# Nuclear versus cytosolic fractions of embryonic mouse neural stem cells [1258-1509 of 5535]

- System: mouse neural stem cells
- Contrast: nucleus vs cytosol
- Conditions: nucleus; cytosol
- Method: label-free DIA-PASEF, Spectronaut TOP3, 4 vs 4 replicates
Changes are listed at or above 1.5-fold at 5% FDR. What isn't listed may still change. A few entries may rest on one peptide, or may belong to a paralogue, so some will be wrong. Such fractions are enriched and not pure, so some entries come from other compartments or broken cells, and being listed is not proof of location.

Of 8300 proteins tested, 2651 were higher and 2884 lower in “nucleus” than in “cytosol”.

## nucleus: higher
Signal peptidase complex subunit 1 (Spcs1): 6.4×, 4/4 agree; Transducin beta-like protein 2 (Tbl2): 6.4×, 4/4 agree; E3 ubiquitin-protein ligase TRIM35 (Trim35): 6.4×, 4/4 agree; NHS-like protein 2 (Nhsl2): 6.4×, 4/4 agree; Transcriptional regulator ATRX (Atrx): 6.4×, 4/4 agree; Chromatin modification-related protein MEAF6 (Meaf6): 6.4×, 4/4 agree; Lysine-specific histone demethylase 1A (Kdm1a): 6.4×, 4/4 agree; U3 small nucleolar ribonucleoprotein protein MPP10 (Mphosph10): 6.4×, 4/4 agree; Chromatin assembly factor 1 subunit B (Chaf1b): 6.4×, 4/4 agree; Ribosomal RNA-processing protein 7 homolog A (Rrp7a): 6.3×, 4/4 agree; Protein MAK16 homolog (Mak16): 6.3×, 4/4 agree.
Transcription factor Sp1 (Sp1): 6.3×, 4/4 agree; Translocon-associated protein subunit delta (Ssr4): 6.3×, 4/4 agree; Stabilin-1 (Stab1): 6.3×, 4/4 agree; Centromere protein T (Cenpt): 6.2×, 4/4 agree; Transcriptional regulator ERG (Erg): 6.2×, 4/4 agree; Translocon-associated protein subunit gamma (Ssr3): 6.2×, 4/4 agree; Centromere protein V (Cenpv): 6.2×, 4/4 agree; Palmitoyltransferase ZDHHC18 (Zdhhc18): 6.2×, 3/3 agree; Neurogenic differentiation factor 1 (Neurod1): 6.2×, 4/4 agree; Leucine-rich repeat and WD repeat-containing protein 1 (LRWD1): 6.2×, 4/4 agree; Cingulin-like protein 1 (Cgnl1): 6.1×, 4/4 agree.
RNA-binding protein 45 (Rbm45): 6.1×, 4/4 agree; CUGBP Elav-like family member 1 (Celf1): 6.1×, 4/4 agree; Alpha-1,3-mannosyl-glycoprotein 2-beta-N-acetylglucosaminyltransferase (Mgat1): 6.1×, 4/4 agree; Zinc finger protein 148 (Znf148): 6.1×, 4/4 agree; Protein Jade-1 (Jade1): 6.1×, 4/4 agree; Ecto-NOX disulfide-thiol exchanger 1 (Enox1): 6.1×, 4/4 agree; Histone-lysine N-methyltransferase EZH2 (Ezh2): 6.1×, 4/4 agree; RNA-binding protein 5 (Rbm5): 6.1×, 4/4 agree; Nuclear pore complex protein Nup133 (Nup133): 6×, 4/4 agree; Transcription initiation factor TFIID subunit 6 (Taf6): 6×, 4/4 agree; Ribosomal RNA processing protein 1 homolog B (Rrp1b): 6×, 4/4 agree.
Pre-mRNA-splicing factor RBM22 (Rbm22): 6×, 4/4 agree; ATP-dependent RNA helicase DDX42 (Ddx42): 6×, 4/4 agree; Nuclear pore complex protein Nup214 (Nup214): 6×, 4/4 agree; Endoplasmic reticulum metallopeptidase 1 (Ermp1): 6×, 4/4 agree; Mesoderm-specific transcript protein (Mest): 6×, 4/4 agree; U3 small nucleolar ribonucleoprotein protein IMP4 (Imp4): 6×, 4/4 agree; Ribosomal RNA-processing protein 8 (Rrp8): 6×, 4/4 agree; Transcription initiation factor TFIID subunit 5 (Taf5): 6×, 4/4 agree; MORC family CW-type zinc finger protein 3 (Morc3): 5.9×, 4/4 agree; REST corepressor 1 (Rcor1): 5.9×, 4/4 agree; Dolichyl-diphosphooligosaccharide--protein glycosyltransferase subunit STT3A (Stt3a): 5.9×, 4/4 agree.
Nucleolar complex protein 3 homolog (Noc3l): 5.9×, 4/4 agree; ER membrane protein complex subunit 2 (Emc2): 5.9×, 4/4 agree; Heparan sulfate 2-O-sulfotransferase 1 (Hs2st1): 5.9×, 4/4 agree; Protein O-glucosyltransferase 1 (Poglut1): 5.9×, 4/4 agree; ER membrane protein complex subunit 6 (Emc6): 5.9×, 4/4 agree; Beta-1,3-galactosyltransferase 6 (B3galt6): 5.9×, 4/4 agree; Histone acetyltransferase KAT7 (Kat7): 5.9×, 4/4 agree; Zinc finger transcription factor Trps1 (Trps1): 5.9×, 4/4 agree; Dual specificity protein phosphatase 3 (Dusp3): 5.8×, 4/4 agree; Guanine nucleotide-exchange factor SEC12 (Preb): 5.8×, 4/4 agree; PHD finger protein 10 (Phf10): 5.8×, 4/4 agree.
Enhancer of polycomb homolog 1 (Epc1): 5.8×, 4/4 agree; Protein sel-1 homolog 1 (Sel1l): 5.8×, 4/4 agree; Pre-mRNA 3'-end-processing factor FIP1 (Fip1l1): 5.8×, 4/4 agree; F-box only protein 28 (Fbxo28): 5.8×, 4/4 agree; Cleavage and polyadenylation specificity factor subunit 4 (Cpsf4): 5.8×, 4/4 agree; ER membrane protein complex subunit 5 (Mmgt1): 5.8×, 4/4 agree; Plakophilin-4 (Pkp4): 5.8×, 4/4 agree; Zinc finger protein neuro-d4 (Dpf1): 5.8×, 4/4 agree; Nuclear pore glycoprotein p62 (Nup62): 5.8×, 4/4 agree; REST corepressor 2 (Rcor2): 5.7×, 4/4 agree; CUGBP Elav-like family member 2 (Celf2): 5.7×, 4/4 agree.
Kinetochore-associated protein NSL1 homolog (Nsl1): 5.7×, 4/4 agree; Zinc finger protein 521 (Znf521): 5.7×, 4/4 agree; Glycophorin-C (Gypc): 5.7×, 4/4 agree; Transcription initiation factor TFIID subunit 1 (Taf1): 5.7×, 4/4 agree; Histone-lysine N-methyltransferase 2C (Kmt2c): 5.7×, 4/4 agree; Transcription factor Sp4 (Sp4): 5.7×, 4/4 agree; Host cell factor 2 (Hcfc2): 5.7×, 4/4 agree; Protein disulfide-isomerase TMX3 (Tmx3): 5.7×, 4/4 agree; RAD51-associated protein 1 (Rad51ap1): 5.7×, 4/4 agree; MHC class II regulatory factor RFX1 (Rfx1): 5.7×, 4/4 agree; Very long chain fatty acid elongase 1 (Elovl1): 5.6×, 3/3 agree.
Vitamin K epoxide reductase complex subunit 1-like protein 1 (Vkorc1l1): 5.6×, 4/4 agree; 2-oxoglutarate and iron-dependent oxygenase domain-containing protein 3 (Ogfod3): 5.6×, 4/4 agree; UDP-GalNAc:beta-1,3-N-acetylgalactosaminyltransferase 2 (B3galnt2): 5.6×, 3/3 agree; Signal peptidase complex subunit 2 (Spcs2): 5.6×, 4/4 agree; Stromal interaction molecule 2 (Stim2): 5.6×, 4/4 agree; ATPase family AAA domain-containing protein 5 (Atad5): 5.6×, 4/4 agree; Zinc finger CCCH domain-containing protein 14 (Zc3h14): 5.6×, 4/4 agree; Cell division cycle and apoptosis regulator protein 1 (Ccar1): 5.6×, 4/4 agree; Symplekin (Sympk): 5.6×, 4/4 agree; Retinoic acid receptor RXR-alpha (Rxra): 5.6×, 4/4 agree; Integrator complex subunit 3 (Ints3): 5.6×, 4/4 agree.
Lymphoid enhancer-binding factor 1 (Lef1): 5.6×, 4/4 agree; Inner centromere protein (Incenp): 5.6×, 4/4 agree; Structural maintenance of chromosomes protein 6 (Smc6): 5.5×, 4/4 agree; ER membrane protein complex subunit 3 (Emc3): 5.5×, 4/4 agree; Barrier-to-autointegration factor (Banf1): 5.5×, 4/4 agree; Transcriptional adapter 3 (Tada3): 5.5×, 4/4 agree; mRNA export factor (Rae1): 5.5×, 4/4 agree; RNA-binding protein with multiple splicing (Rbpms): 5.5×, 3/3 agree; Potassium voltage-gated channel subfamily A member 3 (Kcna3): 5.5×, 4/4 agree; Chromobox protein homolog 2 (Cbx2): 5.5×, 4/4 agree; Nuclear factor 1 B-type (Nfib): 5.5×, 4/4 agree.
Cytoskeleton-associated protein 4 (Ckap4): 5.5×, 4/4 agree; Nuclear transcription factor Y subunit gamma (Nfyc): 5.5×, 4/4 agree; Semaphorin-6A (Sema6a): 5.5×, 4/4 agree; Zinc finger protein 496 (Znf496): 5.5×, 4/4 agree; Histone-lysine N-methyltransferase SETD5 (Setd5): 5.4×, 4/4 agree; Sterol O-acyltransferase 1 (Soat1): 5.4×, 4/4 agree; General transcription factor 3C polypeptide 2 (Gtf3c2): 5.4×, 4/4 agree; General transcription factor IIH subunit 2 (Gtf2h2): 5.4×, 4/4 agree; Pre-mRNA-splicing regulator WTAP (Wtap): 5.4×, 4/4 agree; RNA 2'-O-methyltransferase FBLL1 (Fbll1): 5.4×, 4/4 agree; Scm-like with four MBT domains protein 1 (Sfmbt1): 5.4×, 4/4 agree.
Histone-lysine N-methyltransferase SUV39H2 (Suv39h2): 5.4×, 4/4 agree; Arginine and glutamate-rich protein 1 (Arglu1): 5.4×, 4/4 agree; Junctional adhesion molecule B (Jam2): 5.4×, 4/4 agree; Ephrin-A5 (Efna5): 5.4×, 3/3 agree; ATP-binding cassette sub-family D member 3 (Abcd3): 5.4×, 4/4 agree; Cadherin-4 (Cdh4): 5.4×, 4/4 agree; DDB1- and CUL4-associated factor 13 (Dcaf13): 5.4×, 4/4 agree; Transcription factor RFX3 (Rfx3): 5.4×, 4/4 agree; Tudor-interacting repair regulator protein (Nudt16l1): 5.4×, 4/4 agree; Transmembrane protein 237 (Tmem237): 5.4×, 4/4 agree; Germinal-center associated nuclear protein (Mcm3ap): 5.3×, 4/4 agree.
Thioredoxin-related transmembrane protein 4 (Tmx4): 5.3×, 4/4 agree; Lysine-specific demethylase 4C (Kdm4c): 5.3×, 4/4 agree; Ras-interacting protein 1 (Rasip1): 5.3×, 4/4 agree; Signal peptidase complex subunit 3 (Spcs3): 5.3×, 4/4 agree; Acetyl-CoA acetyltransferase, mitochondrial (Acat1): 5.3×, 4/4 agree.

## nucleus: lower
EEF1A lysine methyltransferase 2 (Eef1akmt2): 8.8×, 3/3 agree; Peptidyl-prolyl cis-trans isomerase A (Ppia): 8.8×, 4/4 agree; 5-azacytidine-induced protein 2 (Azi2): 8.8×, 2/2 agree; Acyl-CoA-binding domain-containing protein 6 (Acbd6): 8.7×, 4/4 agree; Prefoldin subunit 1 (Pfdn1): 8.7×, 3/3 agree; NUAK family SNF1-like kinase 2 (Nuak2): 8.7×, 3/3 agree; G1/S-specific cyclin-D1 (Ccnd1): 8.7×, 3/3 agree; Apoptotic protease-activating factor 1 (Apaf1): 8.7×, 4/4 agree; Guanine nucleotide-binding protein-like 1 (Gnl1): 8.7×, 4/4 agree; Phytanoyl-CoA hydroxylase-interacting protein-like (Phyhipl): 8.7×, 4/4 agree; Bifunctional coenzyme A synthase (Coasy): 8.7×, 4/4 agree; Pantothenate kinase 3 (Pank3): 8.7×, 4/4 agree; Probable helicase senataxin (Setx): 8.7×, 4/4 agree; Phosphoribosyl pyrophosphate synthase-associated protein 2 (Prpsap2): 8.7×, 4/4 agree; Exopolyphosphatase PRUNE1 (Prune1): 8.6×, 4/4 agree; Stress-induced-phosphoprotein 1 (Stip1): 8.6×, 4/4 agree; Glutathione synthetase (Gss): 8.6×, 4/4 agree; Cell cycle checkpoint protein RAD1 (Rad1): 8.6×, 3/3 agree; Tryptophan--tRNA ligase, cytoplasmic (Wars1): 8.6×, 4/4 agree; Queuine tRNA-ribosyltransferase catalytic subunit 1 (Qtrt1): 8.6×, 4/4 agree; Synaptic vesicle membrane protein VAT-1 homolog-like (Vat1l): 8.6×, 3/3 agree; Glutamate--cysteine ligase regulatory subunit (Gclm): 8.6×, 4/4 agree; Calcium-binding protein 39 (Cab39): 8.6×, 4/4 agree; Proteasome subunit alpha type-5 (Psma5): 8.5×, 4/4 agree; Heat shock 70 kDa protein 4 (Hspa4): 8.5×, 4/4 agree; 26S proteasome non-ATPase regulatory subunit 14 (Psmd14): 8.5×, 4/4 agree; Disks large-associated protein 4 (Dlgap4): 8.5×, 4/4 agree.
Ubiquitin-fold modifier 1 (Ufm1): 8.4×, 4/4 agree; PAS domain-containing serine/threonine-protein kinase (Pask): 8.4×, 4/4 agree; Fructose-2,6-bisphosphatase TIGAR (Tigar): 8.4×, 3/3 agree; Protein arginine N-methyltransferase 7 (Prmt7): 8.4×, 4/4 agree; Protein LTV1 homolog (Ltv1): 8.4×, 4/4 agree; Xaa-Pro aminopeptidase 1 (Xpnpep1): 8.4×, 4/4 agree; RUN and FYVE domain-containing protein 2 (Rufy2): 8.4×, 4/4 agree; Partner of Y14 and mago (Pym1): 8.3×, 4/4 agree; Copine-2 (Cpne2): 8.3×, 4/4 agree; CTP synthase 2 (Ctps2): 8.3×, 4/4 agree; Proteasome subunit alpha type-1 (Psma1): 8.3×, 4/4 agree; GTPase Era, mitochondrial (Eral1): 8.3×, 4/4 agree; 26S proteasome regulatory subunit 7 (Psmc2): 8.3×, 4/4 agree; 14-3-3 protein beta/alpha (Ywhab): 8.3×, 4/4 agree; Rab-like protein 6 (Rabl6): 8.3×, 4/4 agree; Aminoacyl tRNA synthase complex-interacting multifunctional protein 1 (Aimp1): 8.3×, 4/4 agree; Dipeptidyl peptidase 9 (Dpp9): 8.3×, 4/4 agree; Ester hydrolase C11orf54 homolog (Q91V76): 8.3×, 2/2 agree; Tyrosine-protein phosphatase non-receptor type 11 (Ptpn11): 8.3×, 4/4 agree; Deaminated glutathione amidase (Nit1): 8.3×, 4/4 agree; Titin (Ttn): 8.2×, 4/4 agree; BRO1 domain-containing protein BROX (Brox): 8.2×, 4/4 agree; Serine/threonine-protein phosphatase 6 regulatory ankyrin repeat subunit A (Ankrd28): 8.2×, 4/4 agree; 26S proteasome regulatory subunit 6B (Psmc4): 8.2×, 4/4 agree; Diphthine methyl ester synthase (Dph5): 8.2×, 4/4 agree; Ubiquitin domain-containing protein UBFD1 (Ubfd1): 8.2×, 4/4 agree; Four and a half LIM domains protein 1 (Fhl1): 8.2×, 4/4 agree.
NudC domain-containing protein 2 (Nudcd2): 8.2×, 4/4 agree; SUZ RNA-binding domain-containing (Szrd1): 8.2×, 3/3 agree; Mitogen-activated protein kinase 12 (Mapk12): 8.2×, 3/3 agree; Protein FAM110B (Fam110b): 8.1×, 4/4 agree; Ubiquitin carboxyl-terminal hydrolase 5 (Usp5): 8.1×, 4/4 agree; Magnesium-dependent phosphatase 1 (Mdp1): 8.1×, 4/4 agree; Large ribosomal subunit protein eL39 (Rpl39): 8.1×, 4/4 agree; U6 snRNA-associated Sm-like protein LSm1 (Lsm1): 8.1×, 4/4 agree; Proteasome subunit alpha type-2 (Psma2): 8.1×, 4/4 agree; Deoxyhypusine hydroxylase (Dohh): 8.1×, 2/2 agree; Geranylgeranyl transferase type-2 subunit alpha (Rabggta): 8×, 4/4 agree; N-alpha-acetyltransferase 10 (Naa10): 8×, 4/4 agree; Protein cereblon (Crbn): 8×, 4/4 agree; Phosphatidylinositol 3,4,5-trisphosphate 3-phosphatase and dual-specificity protein phosphatase PTEN (Pten): 8×, 4/4 agree; Transport and Golgi organization 2 homolog (Tango2): 8×, 4/4 agree; Glucose 1,6-bisphosphate synthase (Pgm2l1): 8×, 2/2 agree; C-1-tetrahydrofolate synthase, cytoplasmic (Mthfd1): 8×, 4/4 agree; Probable E3 ubiquitin-protein ligase HERC4 (Herc4): 8×, 4/4 agree; WD repeat, SAM and U-box domain-containing protein 1 (Wdsub1): 8×, 2/2 agree; Peptidyl-prolyl cis-trans isomerase FKBP4 (Fkbp4): 8×, 4/4 agree; Transcription factor BTF3 homolog 4 (Btf3l4): 8×, 4/4 agree; Ubiquitin-like modifier-activating enzyme ATG7 (Atg7): 8×, 4/4 agree; Ethanolamine-phosphate cytidylyltransferase (Pcyt2): 7.9×, 4/4 agree; Protein DDI1 homolog 2 (Ddi2): 7.9×, 4/4 agree; Heat shock protein HSP 90-alpha (Hsp90aa1): 7.9×, 4/4 agree; Eukaryotic translation initiation factor 4B (Eif4b): 7.9×, 4/4 agree; Proteasome subunit beta type-1 (Psmb1): 7.9×, 4/4 agree.
Large ribosomal subunit protein eL24 (Rpl24): 7.9×, 4/4 agree; Exportin-5 (Xpo5): 7.8×, 4/4 agree; Oxidized purine nucleoside triphosphate hydrolase (Nudt1): 7.8×, 2/2 agree; Cyclin-dependent kinase 6 (Cdk6): 7.8×, 4/4 agree; Methionine--tRNA ligase, cytoplasmic (Mars1): 7.8×, 4/4 agree; Serine/threonine-protein phosphatase 2A 55 kDa regulatory subunit B alpha isoform (Ppp2r2a): 7.8×, 4/4 agree; Adenylyl cyclase-associated protein 2 (Cap2): 7.8×, 4/4 agree; Serine--tRNA ligase, cytoplasmic (Sars1): 7.8×, 4/4 agree; Heat shock protein HSP 90-beta (Hsp90ab1): 7.8×, 4/4 agree; Myotrophin (Mtpn): 7.8×, 4/4 agree; NudC domain-containing protein 1 (Nudcd1): 7.8×, 4/4 agree; Ubiquitin-conjugating enzyme E2 C (Ube2c): 7.8×, 4/4 agree; Serine/threonine-protein kinase OSR1 (Oxsr1): 7.8×, 4/4 agree; HSPB1-associated protein 1 (Hspbap1): 7.8×, 4/4 agree; Proteasome activator complex subunit 2 (Psme2): 7.8×, 4/4 agree; TATA box-binding protein-like 1 (Tbpl1): 7.7×, 4/4 agree; Endoribonuclease LACTB2 (Lactb2): 7.7×, 4/4 agree; Glutathione S-transferase Mu 1 (Gstm1): 7.7×, 4/4 agree; Mitogen-activated protein kinase 8 (Mapk8): 7.7×, 4/4 agree; tRNA (guanine(37)-N(1))-methyltransferase (Trmt5): 7.7×, 3/3 agree; Coiled-coil domain-containing protein 25 (Ccdc25): 7.7×, 4/4 agree; PDZ and LIM domain protein 1 (Pdlim1): 7.7×, 2/2 agree; Alanyl-tRNA editing protein Aarsd1 (Aarsd1): 7.6×, 4/4 agree; RAC-alpha serine/threonine-protein kinase (Akt1): 7.6×, 4/4 agree; UPF0462 protein C4orf33 homolog (D3Ertd751e): 7.6×, 2/2 agree; NEDD8-conjugating enzyme UBE2F (Ube2f): 7.6×, 4/4 agree; Mevalonate kinase (Mvk): 7.5×, 3/3 agree.
Importin-5 (Ipo5): 7.5×, 4/4 agree; TNF receptor-associated factor 2 (Traf2): 7.5×, 4/4 agree; Glutamine--fructose-6-phosphate aminotransferase [isomerizing] 1 (Gfpt1): 7.5×, 4/4 agree; Large ribosomal subunit protein uL29 (Rpl35): 7.5×, 4/4 agree; GTP-binding protein 1 (Gtpbp1): 7.5×, 4/4 agree; Amyloid-beta A4 precursor protein-binding family A member 2 (Apba2): 7.5×, 4/4 agree; Ubiquitin-like domain-containing CTD phosphatase 1 (Ublcp1): 7.5×, 4/4 agree; Glutamine synthetase (Glul): 7.5×, 4/4 agree; tRNA (adenine(58)-N(1))-methyltransferase non-catalytic subunit TRM6 (Trmt6): 7.4×, 3/3 agree; Protein HGH1 homolog (Hgh1): 7.4×, 4/4 agree; Proteasome subunit alpha type-7 (Psma7): 7.4×, 4/4 agree; Protein farnesyltransferase subunit beta (Fntb): 7.4×, 4/4 agree; CYFIP-related Rac1 interactor B (Cyrib): 7.4×, 4/4 agree; Galectin-1 (Lgals1): 7.4×, 4/4 agree; Translation initiation factor eIF2 assembly protein (Cdc123): 7.4×, 4/4 agree; Importin-9 (Ipo9): 7.4×, 4/4 agree; RNA 3'-terminal phosphate cyclase (RtcA): 7.4×, 4/4 agree; Ubiquitin-conjugating enzyme E2 D1 (Ube2d1): 7.4×, 4/4 agree.